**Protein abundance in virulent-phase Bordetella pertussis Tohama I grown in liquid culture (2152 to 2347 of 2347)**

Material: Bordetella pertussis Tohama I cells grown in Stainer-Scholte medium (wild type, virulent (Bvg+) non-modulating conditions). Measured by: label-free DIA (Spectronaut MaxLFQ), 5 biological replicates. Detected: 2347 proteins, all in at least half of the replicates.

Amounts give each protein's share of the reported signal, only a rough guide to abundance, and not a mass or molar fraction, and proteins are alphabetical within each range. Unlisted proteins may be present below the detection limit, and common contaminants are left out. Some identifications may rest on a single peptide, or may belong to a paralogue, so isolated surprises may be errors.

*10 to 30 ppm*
gene,name
bfrG,TonB-dependent receptor
bioD,ATP-dependent dethiobiotin synthetase BioD
BP0030,2-methylcitrate dehydratase
BP0101A,Exported protein
BP0130,Amidase
BP0148,UPF0065 protein BP0148
BP0186,VOC domain-containing protein
BP0218,Short-chain fatty acids transporter
BP0261,Exported protein
BP0323,Acyltransferase
BP0359,Iron-containing redox enzyme family protein
BP0431,Molybdopterin oxidoreductase
BP0463,"ABC transporter, permease component"
BP0486,Exported protein
BP0507,Uncharacterized protein
BP0513,Uncharacterized protein
BP0546,Bacterioferritin
BP0589,Exported protein
BP0633,Exported protein
BP0660,LysR-family transcriptional regulator
BP0740,DNA methylase
BP0770,Membrane protein
BP0796,Lipoprotein
BP0817,Exported protein
BP0862,Probable LysR-family transcriptional regulator
BP0974,Membrane protein
BP0976,Nudix hydrolase domain-containing protein
BP1165,Sodium/solute symporter
BP1167,Adolase
BP1191,RNA polymerase sigma factor
BP1240,CobW C-terminal domain-containing protein
BP1302,Exported protein
BP1609,Probable aldehyde reductase
BP1620,Glycosyl transferase
BP1644,Exported protein
BP1760,Exported protein
BP1989,Exported protein
BP2003,Exported protein
BP2005,Lipoprotein
BP2030,LysR-family transcriptional activator
BP2091,Dioxygenase hydroxylase component
BP2094,3-oxoacyl-CoA or-ACP reductase
BP2116,Exported protein
BP2130,Plasmid replication/partition related protein
BP2131,Lon N-terminal domain-containing protein
BP2149,AraC-family transcriptional regulator
BP2158,Sigma-54-dependent transcriptional regulator
BP2227,Anti-sigma factor
BP2230,Regulator
BP2293,Solute-binding transport protein (Periplasmic)
BP2343,Putative 3-methyladenine DNA glycosylase
BP2345,Inner membrane permease polyamine transport protein
BP2429,DNA repair protein RecO
BP2455,Membrane efflux protein
BP2494,VWA domain-containing protein
BP2496,Uncharacterized protein
BP2548,histidine kinase
BP2633,Possible exonuclease
BP2670,TRAP transporter large permease protein
BP2732,Membrane transport protein
BP2780,Malate dehydrogenase
BP2782,Lipoprotein
BP2881,Uncharacterized protein
BP2991,Acyl carrier protein
BP3007,glutathione-specific gamma-glutamylcyclotransferase
BP3016,Flagellar hook-length control protein-like C-terminal domain-containing protein
BP3053,Oxidoreductase
BP3107,Gamma-glutamyltranspeptidase
BP3133,LysR-family transcriptional regulator
BP3156,Probable GntR-family transcriptional regulator
BP3500,Dehydrogenase
BP3517,Membrane protein
BP3518,Phospholipase D family protein
BP3544,Lipoprotein
BP3647,Membrane protein
BP3669,Chlorohydrolase
BP3676,ABC transporter ATP-binding protein
BP3702,GntR-family transcriptional regulator
BP3814,AcrB/AcrD/AcrF family protein
BP3842,2-methylcitrate dehydratase
BP3844,Enoyl-CoA hydratase/isomerase
BP3871,Cold shock-like protein CspA
bpt,Aspartate/glutamate leucyltransferase
cyoD,Cytochrome bo(3) ubiquinol oxidase subunit 4
fdhA,Formate dehydrogenase large subunit
fimC,Outer membrane usher protein FimC
fimX,Fimbrial protein FimX
hipA,HipA-like protein
hmuV,Hemin import ATP-binding protein HmuV
hurI,Heme uptake regulator
kpsT,Polysialic acid transport ATP-binding protein
pcaC,4-carboxymuconolactone decarboxylase
pgsA,CDP-diacylglycerol--glycerol-3-phosphate 3-phosphatidyltransferase
ppc,Phosphoenolpyruvate carboxylase
rpmH,Large ribosomal subunit protein bL34
rpoN,RNA polymerase sigma-54 factor
tfdA,"Alpha-ketoglutarate-dependent 2,4-dichlorophenoxyacetate dioxygenase"
trkH,Trk system potassium uptake protein
ureG,Urease accessory protein UreG
wbpT,Capsular polysaccharide biosynthesis protein

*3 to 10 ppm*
symbol,protein
aceA,Isocitrate lyase
aspC,Aminotransferase
bhuR,Outer membrane heme receptor
BP0018,Membrane protein
BP0057,Amino-acid ABC transporter binding protein
BP0365,Transposase
BP0466,Alcohol dehydrogenase
BP0622,Leu/ile/val-binding protein
BP0644,Dihydrodipicolinate synthase
BP0652,Probable acyl-CoA dehydrogenase
BP0662,Probable enoyl-CoA hydratase
BP0775,Autotransporter domain-containing protein
BP0810,Exported protein
BP0860,Acetolactate synthase large subunit
BP0882,MmgE/PrpD family protein
BP0899,"ABC transporter, ATP-binding protein"
BP0972,Elp3/MiaA/NifB-like radical SAM core domain-containing protein
BP1193,Cytoplasmic protein
BP1208,Exported protein
BP1456,LysR-family transcriptional regulator
BP1520,CENP-V/GFA domain-containing protein
BP1619,Glycosyltransferase
BP1667,Exported protein
BP1705,Exported protein
BP1820,Probable LysR-family transcriptional regulator
BP1923,Probable short chain dehydrogenase
BP1961,Flavocytochrome
BP1979,DUF72 domain-containing protein
BP2015,Lipoprotein
BP2034,LysR-family transcriptional regulator
BP2066,Exported protein
BP2092,Dioxygenase component
BP2139,Lipoprotein
BP2292,Transcriptional regulator
BP2502,Uncharacterized protein
BP2642,Probable ATP-binding ABC transporter protein
BP2647,Exported protein
BP2714,Lipoprotein
BP2717,Exported protein
BP2856,Xaa-Pro dipeptidyl-peptidase-like domain-containing protein
BP2872,AsnC-family transcriptional regulator
BP3249,Inner membrane efflux protein
BP3460,Glutathione import ATP-binding protein GsiA
BP3466,ArsR family transcriptional regulator
BP3580,Intracellular PHB depolymerase
BP3687,4-hydroxy-tetrahydrodipicolinate synthase
BP3704,Transport system periplasmic protein
BP3707,Exported protein
BP3709,Racemase
BP3756,Exported protein
BP3847,Hydroxymethylglutaryl-CoA lyase
bscQ,Type III secretion protein
cphA,Cyanophycin synthetase
dltA,D-alanine-D-alanyl carrier protein ligase
fauA,Ferric alcaligin siderophore receptor
fhaE,Protein FhaE
fhaL,Adhesin
fliD,Flagellar hook-associated protein 2
hisC2,Histidinol-phosphate aminotransferase 2
hmsH,Hemin storage protein
paaA,Phenylacetic acid degradation protein
paaB,Phenylacetic acid degradation protein
tatC,Sec-independent protein translocase protein TatC
ureD,Urease accessory protein UreD
wcbA,Capsular polysaccharide export protein
wza,Capsular polysaccharide export protein
xerC,Tyrosine recombinase XerC

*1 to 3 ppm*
gene_name,protein_name
BP0895,Uncharacterized protein
BP1109,Deoxyribonuclease
BP1533,Putative glutamine transport system permease protein GlnP
BP1646,Membrane protein
BP1666,Probable LysR-family transcriptional regulator
BP1687,LysR-family transcriptional regulator
BP2090,ABC-transporter substrate-binding protein
BP2495,N-acetyltransferase domain-containing protein
BP2594,"ABC transport protein, solute binding component"
BP2719,Exported protein
BP2808,UPF0324 membrane protein BP2808
BP2926,Putative DNA-binding domain-containing protein
BP3011,Cysteine dioxygenase
BP3504,FAD-dependent oxidoreductase 2 FAD-binding domain-containing protein
BP3706,Enoyl-CoA hydratase/isomerase family protein
bscN,Type 3 secretion system ATPase
kpsM,Transport permease protein

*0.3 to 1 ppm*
symbol,name
BP0286,Probable transcriptional regulator
BP0584,Probable Ring hydroxylating alpha subunit
BP1703,Membrane protein
BP1704,TRAP transporter small permease protein
BP2613,Phosphomevalonate dehydratase large subunit-like domain-containing protein
BP2638,Exported protein
paaD,Phenylacetic acid degradation protein
pbp,peptidoglycan glycosyltransferase

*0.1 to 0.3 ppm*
symbol,name
BP3239,LysR-family transcriptional regulator
BP3570,Branched-chain amino acid transport system protein

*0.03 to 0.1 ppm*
symbol,name
BP0827,Integral membrane component of multidrug efflux system

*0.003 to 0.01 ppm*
gene,name
BP0939,"Addiction module toxin, HicA family"